== Zea mays Glutamate dehydrogenase (GDH1) ==

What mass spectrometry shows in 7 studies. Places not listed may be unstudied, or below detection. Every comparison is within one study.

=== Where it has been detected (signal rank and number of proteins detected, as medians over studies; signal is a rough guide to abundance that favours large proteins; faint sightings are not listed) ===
root: rank 88 of 1000 (5 studies, 9 to 1600)
root (Zea mays with Herbaspirillum seropedicae): rank 180 of 1000 (1 study)
leaf: rank 510 of 1400 (2 studies, 180 to 840)

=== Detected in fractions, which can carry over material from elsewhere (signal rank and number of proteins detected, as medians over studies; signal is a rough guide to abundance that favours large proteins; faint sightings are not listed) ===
leaf, depleted of abundant proteins: rank 230 of 2100 (1 study)

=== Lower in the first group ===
PEG osmotic stress vs control in tolerant line, in leaves of popcorn maize seedlings of the osmotic-tolerant inbred line 1824-2: 1.8× (n=3)
PEG osmotic stress vs control in sensitive line, in leaves of popcorn maize seedlings of the osmotic-sensitive inbred line 1877-3: 1.7× (n=3)